== NRXN1 – Neurexin 1, Sus scrofa [A0A287BBP3] ==

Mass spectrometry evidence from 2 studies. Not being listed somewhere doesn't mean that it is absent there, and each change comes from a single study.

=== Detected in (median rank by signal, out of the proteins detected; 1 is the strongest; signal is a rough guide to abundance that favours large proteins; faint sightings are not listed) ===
• cerebrospinal fluid; rank 320 of 740 (1 study)
• caudate nucleus; rank 1200 of 5100 (1 study)
• cerebral cortex; rank 1700 of 4600 (1 study)
• pituitary gland; rank 2100 of 6400 (1 study)